# Escherichia coli prs, Ribose-phosphate pyrophosphokinase

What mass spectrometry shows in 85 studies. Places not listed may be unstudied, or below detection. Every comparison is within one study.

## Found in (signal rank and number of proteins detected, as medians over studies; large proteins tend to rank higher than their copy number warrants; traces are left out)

- bdelloplasts (Escherichia coli with Bdellovibrio bacteriovorus) [no. 93 of 670 (1 study)]
- cultured cells (Escherichia coli with Escherichia virus T7) [no. 220 of 2700 (1 study)]
- cultured cells (Escherichia coli with Piromyces finnis) [no. 170 of 1600 (1 study)]
- biofilm [no. 200 of 2100 (2 studies, 200 to 210)]
- cultured cells [no. 190 of 1600 (68 studies, middle half 120 to 230)]
- cultured cells (Escherichia coli with Escherichia phage hildybeyeler) [no. 240 of 2400 (1 study)]
- adhered cells [no. 160 of 1000 (1 study)]
- cultured cells (Escherichia coli with Eggerthella lenta) [no. 230 of 1300 (1 study)]
- SNU-C5 cells (Homo sapiens with Escherichia coli) [no. 4300 of 9100 (1 study)]

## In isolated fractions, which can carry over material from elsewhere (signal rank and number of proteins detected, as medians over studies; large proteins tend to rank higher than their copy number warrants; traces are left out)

- cultured cells, 20S particles [no. 27 of 1100 (1 study)]
- cultured cells, protein aggregates [no. 50 of 2400 (1 study)]
- cultured cells, 40S particles [no. 38 of 1000 (1 study)]
- cultured cells, 30S ribosomal particles [no. 49 of 1000 (1 study)]
- cultured cells, soluble high molecular weight fraction [no. 89 of 1800 (1 study)]
- cultured cells, 50S ribosomal particles [no. 67 of 860 (1 study)]
- cultured cells, ribosomes [no. 79 of 660 (1 study)]
- culture medium (Escherichia phage lambda with Escherichia coli) [no. 140 of 1500 (1 study)]
- cultured cells, soluble fraction [no. 170 of 2100 (1 study)]
- cultured cells, insoluble fraction [no. 190 of 1900 (3 studies, 75 to 240)]
- cultured cells, inclusion bodies [no. 160 of 1100 (1 study)]
- cultured cells, extracellular vesicles [no. 140 of 750 (1 study)]
- cultured cells, membranes [no. 270 of 1300 (1 study)]
- cultured cells, OOPS interphase [no. 310 of 1100 (1 study)]

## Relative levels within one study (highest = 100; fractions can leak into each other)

- fractions of cultured cells: membrane vesicles, gradient fraction 8 100, membrane vesicles 100, membranes 94, membrane vesicles, gradient fraction 2 91, down to membrane vesicles, gradient fraction 4 55
- fractions of cultured cells: Tris-soluble fraction 100, Tris/SDS-soluble fraction 87, Tris/Triton X-100-soluble fraction 30

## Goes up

- 90 min outgrowth vs stationary phase (0 min), in Escherichia coli K-12 cells growing in LB: 2.7× (n=2)
- exponential phase vs lag phase, in Escherichia coli K-12 DH5α cells grown in M9LB medium: 1.3× (n=3)
- EPEC-0 infection (2 h) vs uninfected, in human SNU-C5 colorectal cancer cells: 8.2× (n=2)
- EPEC-1 infection (2 h) vs uninfected, in human SNU-C5 colorectal cancer cells: 37× (n=2)
- EPEC-2 infection (2 h) vs uninfected, in human SNU-C5 colorectal cancer cells: 30× (n=2)
- EPEC-1 TirAA infection (2 h) vs uninfected, in human SNU-C5 colorectal cancer cells: 46× (n=2)

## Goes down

- human serum vs RPMI medium, 2 h, in Escherichia coli clinical strain B36 cells: 1.7× (n=6)
- human serum vs RPMI medium, 2 h, in Escherichia coli clinical strain MS14384 cells: 1.6× (n=6)
- aerobic vs anaerobic growth, wild type, in Escherichia coli K-12 MG1655 cells grown in MOPS glucose minimal medium: 1.6× (n=3)
- rpoB H526Y mutant vs wild type, in Escherichia coli MG1655 cultures grown to mid-log phase: 1.5× (n=3)
- 5x rnpA49 amplification vs rnpA49 parent, both at 40 C, in Escherichia coli K-12 MG1655 cultures: 1.4× (n=2)
- K4M* strain vs K4e parental strain, in engineered formatotrophic Escherichia coli K4 strains: 1.6× (n=3)

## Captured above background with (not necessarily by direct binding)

- RpoB-SPA pull-down vs untagged K12 mock pull-down, in anti-FLAG pull-downs from Escherichia coli K12 lysate with TEV elution: 2.2× (n=3, technical repeats)
- phosphohistidine analog probe pull-down vs methyl control probe pull-down, in photoaffinity probe streptavidin pull-downs from Escherichia coli K-12 lysate: 36× (n=3)
- Resc4 pull-down vs column without bait, in soluble lysate of Escherichia coli on Ni-NTA columns: 4.6× (n=2)

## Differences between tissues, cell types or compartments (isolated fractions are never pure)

- Tris/Triton X-100-soluble fraction vs Tris-soluble fraction, in Escherichia coli K-12 MG1655 cells grown in LB to early stationary phase: 2.3× lower (n=3)
- outer membrane vesicles vs parent whole bacteria, in Escherichia coli cultured cells: 2× lower (n=3)